Gallus gallus COL4A1, Collagen IV NC1 domain-containing protein

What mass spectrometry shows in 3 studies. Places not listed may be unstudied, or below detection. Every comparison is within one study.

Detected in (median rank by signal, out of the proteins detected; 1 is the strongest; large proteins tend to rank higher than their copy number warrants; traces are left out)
- liver | #1200 of 5300 (1 study)

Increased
- chondrogenic micromass cultures from chicken embryonic limb bud chondroprogenitor cells; day 6 vs day 1 of chondrogenic culture: 2.3× (n=3)

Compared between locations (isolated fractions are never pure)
- Gallus gallus embryo cells; migrasomes (collagen) vs cell body: 2.1× higher (n=3)
- Gallus gallus embryo cells; migrasomes (trypsin) vs cell body: 2.4× higher (n=2)